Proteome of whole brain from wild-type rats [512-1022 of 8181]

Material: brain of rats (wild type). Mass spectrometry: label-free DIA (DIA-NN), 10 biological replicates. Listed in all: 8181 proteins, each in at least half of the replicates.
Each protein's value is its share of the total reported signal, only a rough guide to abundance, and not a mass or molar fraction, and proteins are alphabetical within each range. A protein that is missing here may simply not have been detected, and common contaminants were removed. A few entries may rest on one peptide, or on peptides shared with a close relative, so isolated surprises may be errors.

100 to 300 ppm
- Aak1 AP2-associated protein kinase 1
- Aars1 Alanine--tRNA ligase, cytoplasmic
- Acly ATP-citrate synthase
- Acot7 Cytosolic acyl coenzyme A thioester hydrolase
- Acot9 Acyl-CoA thioesterase 9
- Acp1 Low molecular weight phosphotyrosine protein phosphatase
- Acsbg1 Long-chain-fatty-acid--CoA ligase ACSBG1
- Acsl6 Long-chain-fatty-acid--CoA ligase 6
- Actr1b Beta-centractin
- Actr2 Actin-related protein 2
- Actr3b Actin related protein 3B
- Acy1a Aminoacylase-1A
- Adam22 ADAM metallopeptidase domain 22
- Adcy5 Adenylate cyclase type 5
- Add2 Adducin 2
- Adh5 Alcohol dehydrogenase class-3
- Afg2a AFG2 AAA ATPase homolog A
- Ahcy Adenosylhomocysteinase
- Ahsa1 Activator of 90 kDa heat shock protein ATPase homolog 1
- Akr1b1 Aldo-keto reductase family 1 member B1
- Aldh4a1
- Aldh6a1 Methylmalonate-semialdehyde/malonate-semialdehyde dehydrogenase [acylating], mitochondrial
- Alyref Aly/REF export factor
- Ankrd29 Ankyrin repeat domain 29
- Anks1b Ankyrin repeat and sterile alpha motif domain-containing protein 1B
- Anp32a
- Anp32b Acidic leucine-rich nuclear phosphoprotein 32 family member B
- Anxa3 Annexin A3
- Anxa5 Annexin A5
- Ap1b1 AP-1 complex subunit beta-1
- Ap1m1 AP-1 complex subunit mu-1
- Ap3b2
- Ap3d1 AP-3 complex subunit delta-1
- Ap3m2 AP-3 complex subunit mu-2
- App Amyloid-beta precursor protein
- Arf6 ADP-ribosylation factor 6
- Arhgap21 Rho GTPase-activating protein 21
- Arl3 ADP-ribosylation factor-like protein 3
- Arpc1a Actin-related protein 2/3 complex subunit 1A
- Arpc2 Actin-related protein 2/3 complex subunit 2
- Arpc3 Actin-related protein 2/3 complex subunit 3
- Arpc4
- Arpc5l Actin-related protein 2/3 complex subunit 5-like protein
- Arpin Arpin
- Arpp19 cAMP-regulated phosphoprotein 19
- Atad3a ATPase family AAA domain-containing protein 3A
- Atic Bifunctional purine biosynthesis protein ATIC
- Atl1 Atlastin-1
- Atox1 Copper transport protein ATOX1
- Atp4a Potassium-transporting ATPase alpha chain 1
- Atp5f1d ATP synthase F(1) complex subunit delta, mitochondrial
- Atp5f1e ATP synthase F(1) complex subunit epsilon, mitochondrial
- Atp5if1 ATPase inhibitor, mitochondrial
- Atp5mk ATP synthase F(0) complex subunit k, mitochondrial
- Atp5mpl ATP synthase subunit ATP5MPL, mitochondrial
- Atp6ap1
- Atp6v1d V-type proton ATPase subunit D
- Atp6v1f V-type proton ATPase subunit F
- Atxn2l Atxn2l protein
- Auh Methylglutaconyl-CoA hydratase, mitochondrial
- Baiap2 BAR/IMD domain-containing adapter protein 2
- Banf1 Barrier-to-autointegration factor
- Bcat1 Branched-chain-amino-acid aminotransferase, cytosolic
- Blvrb
- Bpnt1 3'(2'),5'-bisphosphate nucleotidase 1
- Brk1 Protein BRICK1
- Bsg Basigin
- Bsn
- Cab39 Calcium binding protein 39
- Cadm1 Cell adhesion molecule 1
- Cadm2 Cell adhesion molecule 2
- Cadps Calcium-dependent secretion activator 1
- Calb1 Calbindin
- Camk2d Calcium/calmodulin-dependent protein kinase type II subunit delta
- Camk4 Calcium/calmodulin-dependent protein kinase type IV
- Camkv CaM kinase-like vesicle-associated protein
- Camsap1 Calmodulin-regulated spectrin-associated protein 1
- Cand1 Cullin-associated NEDD8-dissociated protein 1
- Capn2 Calpain-2 catalytic subunit
- Capns1 Calpain small subunit 1
- Cast Calpastatin
- Cav1 Caveolin-1
- Cbln1 Cerebellin-1
- Ccdc50 Coiled-coil domain-containing protein 50
- Cct4 T-complex protein 1 subunit delta
- Cct5 T-complex protein 1 subunit epsilon
- Cct6a T-complex protein 1 subunit zeta
- Cct7 T-complex protein 1 subunit eta
- Cd47 Leukocyte surface antigen CD47
- Cd81 Tetraspanin
- Cd9 CD9 antigen
- Cdc42ep4 CDC42 effector protein 4
- Cdh13 Cadherin-13
- Cfl2 Cofilin 2
- Chchd6 MICOS complex subunit Mic25
- Chmp4b Charged multivesicular body protein 4B
- Cisd2 CDGSH iron sulfur domain 2
- Cmtm4 CKLF-like MARVEL transmembrane domain containing 4
- Cmtm5 CKLF-like MARVEL transmembrane domain containing 5
- Cndp2 Cytosolic non-specific dipeptidase
- Cnrip1 CB1 cannabinoid receptor-interacting protein 1
- Col1a2 Collagen alpha-2(I) chain
- Copb2 Coatomer subunit beta'
- Coro1a Coronin-1A
- Coro1c Coronin
- Coro7 Coronin-7
- Cox6a1 Cytochrome c oxidase subunit 6A1, mitochondrial
- Cox7a2l Cytochrome c oxidase subunit 7A2-like, mitochondrial
- Cpne6 Copine-6
- Creld1 Protein disulfide isomerase Creld1
- Crk Adapter molecule crk
- Cryab Alpha-crystallin B chain
- Crym Ketimine reductase mu-crystallin
- Csnk2a1 Casein kinase II subunit alpha
- Ctbp1 C-terminal-binding protein 1
- Ctbp2 C-terminal-binding protein 2
- Ctnnb1 Catenin beta 1
- Ctsd
- Cul2 Cullin 2
- Cyb5r3 NADH-cytochrome b5 reductase 3
- D3ZXK6
- Dbn1 Drebrin
- Dclk1 Doublecortin-like kinase 1
- Dctn1 Dynactin subunit 1
- Ddah2 Putative hydrolase DDAH2
- Ddx39b Spliceosome RNA helicase Ddx39b
- Ddx5 Probable ATP-dependent RNA helicase DDX5
- Dhx15 RNA helicase
- Dlg1 Disks large homolog 1
- Dlg2 Disks large homolog 2
- Dmxl2 Dmx-like 2
- Dnaja1 DnaJ homolog subfamily A member 1
- Dnajc11
- Dnajc6 Auxilin
- Dpp10 Inactive dipeptidyl peptidase 10
- Dpp6 A-type potassium channel modulatory protein DPP6
- Dstn Destrin
- Dusp3 Dual specificity protein phosphatase
- Dync1li1 Cytoplasmic dynein 1 light intermediate chain 1
- Eci1 Enoyl-CoA delta isomerase 1, mitochondrial
- Eef1b2 Elongation factor 1-beta
- Ehd1 EH domain-containing protein 1
- Ehd4 EH-domain containing 4
- Eif1b Eukaryotic translation initiation factor 1B
- Eif3e Eukaryotic translation initiation factor 3 subunit E
- Eif3f Eukaryotic translation initiation factor 3 subunit F
- Eif4a2 Eukaryotic initiation factor 4A-II
- Eif4h Eukaryotic translation initiation factor 4H
- Elfn2 Extracellular leucine-rich repeat and fibronectin type III domain containing 2
- Eloc Elongin-C
- Elp1 Elongator complex protein 1
- Enpp6 Glycerophosphocholine cholinephosphodiesterase ENPP6
- Ensa Alpha-endosulfine
- Epb41l1 Band 4.1-like protein 1
- Epb41l2 Erythrocyte membrane protein band 4.1-like 2
- Epn1 Epsin-1
- Ermn Ermin
- Esd S-formylglutathione hydrolase
- Etfa Electron transfer flavoprotein subunit alpha, mitochondrial
- Etfdh Electron transfer flavoprotein-ubiquinone oxidoreductase, mitochondrial
- Evi5l Ecotropic viral integration site 5-like
- Fabp5 Fatty acid-binding protein 5
- Fahd2a Oxaloacetate tautomerase Fahd2a, mitochondrial
- Fam162a Protein FAM162A
- Fam98c Family with sequence similarity 98, member C
- Fau Small ribosomal subunit protein eS30
- Fbxo2
- Fh Fumarate hydratase, mitochondrial
- Flad1
- Flrt3 Leucine-rich repeat transmembrane protein FLRT3
- Folh1 Glutamate carboxypeptidase 2
- Fsd1 Fibronectin type III and SPRY domain-containing protein 1
- Fus Fus RNA binding protein
- Fxyd1 Phospholemman
- Fxyd6 FXYD domain-containing ion transport regulator 6
- G6pdx Glucose-6-phosphate 1-dehydrogenase
- Gabra1 Gamma-aminobutyric acid receptor subunit alpha-1
- Gabrb2 Gamma-aminobutyric acid receptor subunit beta-2
- Ganab Glucosidase II alpha subunit
- Gas8 Dynein regulatory complex subunit 4
- Gcdh Glutaryl-CoA dehydrogenase, mitochondrial
- Gdap1 Ganglioside-induced differentiation-associated protein 1
- Get3 ATPase Get3
- Gga3 ADP-ribosylation factor-binding protein GGA3
- Gmfb Glia maturation factor beta
- Gnai1 Guanine nucleotide-binding protein G(i) subunit alpha-1
- Gnai2 Guanine nucleotide-binding protein G(i) subunit alpha-2
- Gnaz Guanine nucleotide-binding protein G(z) subunit alpha
- Gnb2 Guanine nucleotide-binding protein G(I)/G(S)/G(T) subunit beta-2
- Gnb4 Guanine nucleotide-binding protein subunit beta-4
- Gng13 G protein subunit gamma 13
- Gng3 Guanine nucleotide-binding protein subunit gamma
- Gng7 Guanine nucleotide-binding protein G(I)/G(S)/G(O) subunit gamma-7
- Gpd1l Glycerol-3-phosphate dehydrogenase [NAD(+)]
- Gpm6b Glycoprotein m6b
- Gpr37l1 G-protein coupled receptor 37-like 1
- Grb2 Growth factor receptor-bound protein 2
- Grid2 Glutamate receptor ionotropic, delta-2
- Grin2b Glutamate receptor ionotropic, NMDA 2B
- Gsta4 Glutathione S-transferase alpha-4
- Gstt3
- H1-0 Histone H1.0
- H2aj/H2ac18/H2ac25 Histone H2A.J
- Hadh Hydroxyacyl-coenzyme A dehydrogenase, mitochondrial
- Hadha Trifunctional enzyme subunit alpha, mitochondrial
- Hadhb Trifunctional enzyme subunit beta, mitochondrial
- Hagh Hydroxyacylglutathione hydrolase, mitochondrial
- Hcn1 Potassium/sodium hyperpolarization-activated cyclic nucleotide-gated channel 1
- Hdgf Hepatoma-derived growth factor
- Hebp1 Heme-binding protein 1
- Hibadh 3-hydroxyisobutyrate dehydrogenase, mitochondrial
- Hint2 Histidine triad nucleotide binding protein 2
- Hmgn3
- Hnrnpa0 Heterogeneous nuclear ribonucleoprotein A0
- Hnrnpa1 Heterogeneous nuclear ribonucleoprotein A1
- Homer1 Homer protein homolog 1
- Hp1bp3 Heterochromatin protein 1-binding protein 3
- Hpca Neuron-specific calcium-binding protein hippocalcin
- Hras GTPase HRas
- Hspa12a Heat shock 70 kDa protein 12A
- Hspa4l Heat shock 70 kDa protein 4L
- Icam5 Intercellular adhesion molecule 5
- Idh1 Isocitrate dehydrogenase [NADP] cytoplasmic
- Idh2 Isocitrate dehydrogenase [NADP], mitochondrial
- Ift74 Intraflagellar transport 74
- Impa1 Inositol-1-monophosphatase
- Impact Protein IMPACT
- Inpp5f Inositol polyphosphate-5-phosphatase F
- Iqsec1 IQ motif and SEC7 domain-containing protein 1
- Isca2 Iron-sulfur cluster assembly 2
- Itih3 Inter-alpha-trypsin inhibitor heavy chain H3
- Itpr1 Inositol 1,4,5-trisphosphate-gated calcium channel ITPR1
- Itpr2 Inositol 1,4,5-trisphosphate-gated calcium channel ITPR2
- Kcna1 Potassium voltage-gated channel subfamily A member 1
- Kcna2 Potassium voltage-gated channel subfamily A member 2
- Kcnab2 Voltage-gated potassium channel subunit beta-2
- Khdrbs1 KH domain-containing, RNA-binding, signal transduction-associated protein 1
- Khsrp Far upstream element-binding protein 2
- Kif5c Kinesin heavy chain isoform 5C
- Kpnb1 Importin subunit beta-1
- Kras GTPase KRas
- Krt18 Keratin, type I cytoskeletal 18
- Krt8 Keratin, type II cytoskeletal 8
- L1cam Neural cell adhesion molecule L1
- Lancl2 LanC-like protein 2
- Lap3 Cytosol aminopeptidase
- Letm1 Mitochondrial proton/calcium exchanger protein
- Lgi1 Leucine-rich glioma-inactivated protein 1
- Lhpp Phospholysine phosphohistidine inorganic pyrophosphate phosphatase
- Lin7a
- Lmna Prelamin-A/C
- Lrch3 Leucine rich repeats and calponin homology domain containing 3
- Lrp4 Low-density lipoprotein receptor-related protein 4
- Lrpprc Leucine-rich PPR motif-containing protein, mitochondrial
- Ltbp2 Latent-transforming growth factor beta-binding protein 2
- Ltn1 E3 ubiquitin-protein ligase listerin
- Lyn Tyrosine-protein kinase Lyn
- Lypla2 Acyl-protein thioesterase 2
- Macroh2a1 Core histone macro-H2A.1
- Mad1l1 Mitotic arrest deficient 1 like 1
- Magi1 Membrane-associated guanylate kinase, WW and PDZ domain-containing protein 1
- Mal2 MAL2A
- Maob Amine oxidase [flavin-containing] B
- Map4 Microtubule-associated protein 4
- Mapk3 Mitogen-activated protein kinase 3
- Mapre2 Microtubule-associated protein RP/EB family member 2
- Matr3 Matrin-3
- Mccc2 Methylcrotonoyl-CoA carboxylase beta chain, mitochondrial
- Me3 Malic enzyme
- Meak7 MTOR-associated protein MEAK7
- Mgst3 Microsomal glutathione S-transferase 3
- Mobp Myelin-associated oligodendrocyte basic protein
- Mpp2 MAGUK p55 subfamily member 2
- Mrps36
- Mt3 Metallothionein-3
- Mtch2 Mitochondrial carrier 2
- Mthfd1 C-1-tetrahydrofolate synthase, cytoplasmic
- Mtpn Myotrophin
- Mtx2 Metaxin 2
- Myh10 Myosin-10
- Myh9 Myosin-9
- Myo5a Unconventional myosin-Va
- Naxe NAD(P)H-hydrate epimerase
- Nckap1 Nck-associated protein 1
- Ncoa7 Nuclear receptor coactivator 7
- Ncs1 Neuronal calcium sensor 1
- Ndufa12 NADH dehydrogenase [ubiquinone] 1 alpha subcomplex subunit 12
- Ndufa5 NADH dehydrogenase [ubiquinone] 1 alpha subcomplex subunit 5
- Ndufa6 NADH dehydrogenase [ubiquinone] 1 alpha subcomplex subunit 6
- Ndufb11 NADH dehydrogenase [ubiquinone] 1 beta subcomplex subunit 11, mitochondrial
- Ndufb3
- Ndufb4 NADH dehydrogenase [ubiquinone] 1 beta subcomplex subunit 4
- Ndufs5 NADH dehydrogenase [ubiquinone] iron-sulfur protein 5
- Ndufs7
- Ndufs8 NADH dehydrogenase [ubiquinone] iron-sulfur protein 8, mitochondrial
- Ndufv3 NADH:ubiquinone oxidoreductase subunit V3
- Necap1 Adaptin ear-binding coat-associated protein 1
- Nf1 Neurofibromin
- Nipsnap2 Glioblastoma amplified sequence
- Nme1 Nucleoside diphosphate kinase A
- Npm1 Nucleophosmin
- Nrcam
- Nsfl1c NSFL1 cofactor p47
- Nudt3 Diphosphoinositol polyphosphate phosphohydrolase 1
- Nutf2 Nuclear transport factor 2
- Ociad2 OCIA domain containing 2
- Ogt UDP-N-acetylglucosamine--peptide N-acetylglucosaminyltransferase 110 kDa subunit
- Ola1 Obg-like ATPase 1
- Opa1 Dynamin-like GTPase OPA1, mitochondrial
- Opalin Opalin
- Opcml Opioid-binding protein/cell adhesion molecule
- Os9 Protein OS-9
- Oxr1 Oxidation resistance protein 1
- Pak1 Serine/threonine-protein kinase PAK 1
- Pak2 Serine/threonine-protein kinase PAK 2
- Pals1 Protein PALS1
- Pcbp2 Poly(RC) binding protein 2
- Pcdhgc3
- Pcmt1 Protein-L-isoaspartate(D-aspartate) O-methyltransferase
- Pcp2 Purkinje cell protein 2
- Pcyox1 Prenylcysteine oxidase 1
- Pde1b Dual specificity calcium/calmodulin-dependent 3',5'-cyclic nucleotide phosphodiesterase 1B
- Pde2a Phosphodiesterase
- Pdhx Dihydrolipoamide acetyltransferase component of pyruvate dehydrogenase complex
- Pdia6 Protein disulfide-isomerase A6
- Pdk2 [Pyruvate dehydrogenase (acetyl-transferring)] kinase isozyme 2, mitochondrial
- Pdxk Pyridoxal kinase
- Pdxp Chronophin
- Pfn2 Profilin-2
- Pgm1
- Pgm2l1 Phosphoglucomutase 2-like 1
- Pgm3 Phosphoacetylglucosamine mutase
- Phpt1
- Phyhipl Phytanoyl-CoA hydroxylase-interacting protein-like
- Pik3r1 Phosphatidylinositol 3-kinase regulatory subunit alpha
- Pip4k2a Phosphatidylinositol 5-phosphate 4-kinase type-2 alpha
- Pip5k1c 1-phosphatidylinositol-4-phosphate 5-kinase
- Pkm Pyruvate kinase PKM
- Plcb1 1-phosphatidylinositol 4,5-bisphosphate phosphodiesterase beta-1
- Plec Plectin
- Ppa1 inorganic diphosphatase
- Ppa2 inorganic diphosphatase
- Ppid Peptidyl-prolyl cis-trans isomerase D
- Ppm1g Protein phosphatase 1G
- Ppm1h Protein phosphatase 1H
- Ppme1 Protein phosphatase methylesterase 1
- Ppp1cc Serine/threonine-protein phosphatase PP1-gamma catalytic subunit
- Ppp1r1a Protein phosphatase 1 regulatory subunit 1A
- Ppp1r7 Protein phosphatase 1 regulatory subunit 7
- Ppp5c Serine/threonine-protein phosphatase 5
- Ppt1 Palmitoyl-protein thioesterase 1
- Prkar1a cAMP-dependent protein kinase type I-alpha regulatory subunit
- Prkar2a cAMP-dependent protein kinase type II-alpha regulatory subunit
- Prkca Protein kinase C alpha type
- Prkcb Protein kinase C beta type
- Prkcg Protein kinase C gamma type
- Prl Prolactin
- Prps1 Ribose-phosphate pyrophosphokinase 1
- Prpsap2 Phosphoribosyl pyrophosphate synthase-associated protein 2
- Psat1 Phosphoserine aminotransferase
- Psd3
- Psip1 PC4 and SFRS1-interacting protein
- Psma4 Proteasome subunit alpha type-4
- Psma5 Proteasome subunit alpha type
- Psma6 Proteasome subunit alpha type-6
- Psma7 Proteasome subunit alpha type-7
- Psmb1 Proteasome subunit beta
- Psmb7 Proteasome subunit beta type-7
- Psmc1 26S proteasome regulatory subunit 4
- Psmc4 26S proteasome regulatory subunit 6B
- Psmc5 26S proteasome regulatory subunit 8
- Psme2 Proteasome activator complex subunit 2
- Ptges3 Prostaglandin E synthase 3
- Ptma Prothymosin alpha
- Ptpa Serine/threonine-protein phosphatase 2A activator
- Ptpn11 Tyrosine-protein phosphatase non-receptor type 11
- Pura
- Rab14 Ras-related protein Rab-14
- Rab21 Ras-related protein Rab-21
- Rab35 Ras-related protein Rab-35
- Rab3d GTP-binding protein Rab-3D
- Rab5a Ras-related protein Rab-5A
- Rab5b small monomeric GTPase
- Rab5c small monomeric GTPase
- Rab6a Ras-related protein Rab-6A
- Rack1 Small ribosomal subunit protein RACK1
- Rad23b UV excision repair protein RAD23 homolog B
- Rap1gds1 Rap1 GTPase-GDP dissociation stimulator 1
- Rap2b Ras-related protein Rap-2b
- Rapgef2
- Rbmx RNA-binding motif protein, X chromosome
- Reep5 Receptor expression-enhancing protein 5
- Rgs7 Regulator of G-protein signaling 7
- Rhob Rho-related GTP-binding protein RhoB
- Ric8a Chaperone Ric-8A
- Rida 2-iminobutanoate/2-iminopropanoate deaminase
- Rnf25 Ring finger protein 25
- Rnh1 Ribonuclease inhibitor
- Rpl10 Large ribosomal subunit protein uL16
- Rpl14 Large ribosomal subunit protein eL14
- Rpl17 Large ribosomal subunit protein uL22
- Rpl18 Large ribosomal subunit protein eL18
- Rpl23a Large ribosomal subunit protein uL23
- Rpl27 Large ribosomal subunit protein eL27
- Rpl28 Large ribosomal subunit protein eL28
- Rpl30 Large ribosomal subunit protein eL30
- Rpl34
- Rpl4 Large ribosomal subunit protein uL4
- Rpl6 Large ribosomal subunit protein eL6
- Rpl7 Large ribosomal subunit protein uL30
- Rplp2 Large ribosomal subunit protein P2
- Rps11 Small ribosomal subunit protein uS17
- Rps12l1 40S ribosomal protein S12
- Rps13 Small ribosomal subunit protein uS15
- Rps14 Small ribosomal subunit protein uS11
- Rps15 Small ribosomal subunit protein uS19
- Rps16 Small ribosomal subunit protein uS9
- Rps18 Small ribosomal subunit protein uS13
- Rps21 Small ribosomal subunit protein eS21
- Rps23 Small ribosomal subunit protein uS12
- Rps25 Small ribosomal subunit protein eS25
- Rps28 Small ribosomal subunit protein eS28
- Rps3 Small ribosomal subunit protein uS3
- Rps3a Small ribosomal subunit protein eS1
- Rps5 Small ribosomal subunit protein uS7
- Rps6 Small ribosomal subunit protein eS6
- Rps9 Small ribosomal subunit protein uS4
- Rufy3 Protein RUFY3
- S100a13
- Sacm1l Phosphatidylinositol-3-phosphatase SAC1
- Samm50 Sorting and assembly machinery component 50 homolog
- Scamp1 Secretory carrier-associated membrane protein 1
- Scamp5 Secretory carrier-associated membrane protein 5
- Sccpdh Saccharopine dehydrogenase-like oxidoreductase
- Scg2 Secretogranin-2
- Scyl2 SCY1-like protein 2
- Sdhb Succinate dehydrogenase [ubiquinone] iron-sulfur subunit, mitochondrial
- Septin2 Septin-2
- Septin9 Septin-9
- Sfpq
- Sfxn1 Sideroflexin-1
- Sfxn5 Sideroflexin-5
- Shank3 SH3 and multiple ankyrin repeat domains protein 3
- Slc25a46 Mitochondrial outer membrane protein SLC25A46
- Slc27a1 long-chain-fatty-acid--CoA ligase
- Slc2a1 Solute carrier family 2, facilitated glucose transporter member 1
- Slc3a2 Amino acid transporter heavy chain SLC3A2
- Slc4a10 Sodium-driven chloride bicarbonate exchanger
- Slc6a1 Sodium- and chloride-dependent GABA transporter 1
- Slc8a2 Sodium/calcium exchanger 2
- Snx12 Sorting nexin 12
- Snx2 Sorting nexin-2
- Snx3 Sorting nexin-3
- Sptbn4 Spectrin, beta, non-erythrocytic 4
- Srcin1 SRC kinase signaling inhibitor 1
- Sri LOC683667 protein
- Srsf2 Serine/arginine-rich splicing factor 2
- Srsf6 Serine/arginine-rich splicing factor 6
- Srsf7 Serine/arginine-rich splicing factor 7
- Sst Somatostatin
- St13 Hsc70-interacting protein
- Stk39 STE20/SPS1-related proline-alanine-rich protein kinase
- Sult4a1 Sulfotransferase 4A1
- Sv2b Synaptic vesicle glycoprotein 2B
- Syngap1 Ras/Rap GTPase-activating protein SynGAP
- Synj1 Synaptojanin-1
- Synpo Synaptopodin
- Syt2 Synaptotagmin-2
- Taf11 Transcription initiation factor TFIID subunit 11
- Tagln2 Transgelin-2
- Tardbp
- Tbcb Tubulin-folding cofactor B
- Tecr Very-long-chain enoyl-CoA reductase
- Tf Serotransferrin
- Thop1 Thimet oligopeptidase
- Tjp1 Tight junction protein ZO-1
- Tkfc Triokinase/FMN cyclase
- Tmed9 Transmembrane emp24 domain-containing protein 9
- Tmem163 Transmembrane protein 163
- Tmem30a Cell cycle control protein
- Tmod2 Tropomodulin-2
- Tmx1 Thioredoxin-related transmembrane protein 1
- Tom1l2 Target of myb1 like 2 membrane trafficking protein
- Tomm20 Mitochondrial import receptor subunit TOM20 homolog
- Tomm70 Mitochondrial import receptor subunit TOM70
- Tpm3 Tropomyosin alpha-3 chain
- Tpm4 Tropomyosin alpha-4 chain
- Tpp2 Tripeptidyl-peptidase 2
- Tsc22d1 TSC22 domain family protein 1
- Tspan8 Tetraspanin
- Tsr2
- Ttyh1 Protein tweety homolog 1
- Tubb6
- Twf1 Twinfilin-1
- Txndc5 Thioredoxin domain-containing protein 5
- U2surp U2 snRNP-associated SURP domain containing
- Ube2d2 Ubiquitin-conjugating enzyme E2 D2
- Ube2d3 Ubiquitin-conjugating enzyme E2 D3
- Ube2m
- Ubr4 E3 ubiquitin-protein ligase UBR4
- Ugp2 UTP--glucose-1-phosphate uridylyltransferase
- Uqcrh Cytochrome b-c1 complex subunit 6, mitochondrial
- Usp9x ubiquitinyl hydrolase 1
- Vapb Vesicle-associated membrane protein-associated protein B
- Vat1 Synaptic vesicle membrane protein VAT-1 homolog
- Vat1l Vesicle amine transport 1-like
- Vcan Versican core protein
- Vps35 Vacuolar protein sorting-associated protein 35
- Wbp2 WW domain binding protein 2
- Wdr37 WD repeat-containing protein 37
- Wdr7 WD repeat-containing protein 7